Znf728, Zinc finger protein 728, Mus musculus

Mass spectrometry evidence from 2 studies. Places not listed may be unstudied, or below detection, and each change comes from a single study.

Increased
• anti-CD40 + IL-4 (40 h) vs naive [B cells purified from lymph nodes of adult C57BL/6 mice]: 5.2x (n=3)
• anti-IgM + anti-CD40 + IL-4 (40 h) vs naive [B cells purified from lymph nodes of adult C57BL/6 mice]: 2.4x (n=3)
• anti-IgM + IL-4 (40 h) vs naive [B cells purified from lymph nodes of adult C57BL/6 mice]: 4.8x (n=3)

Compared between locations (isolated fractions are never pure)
• cTECs vs mTECs [Mus musculus]: 2.2x lower (n=3)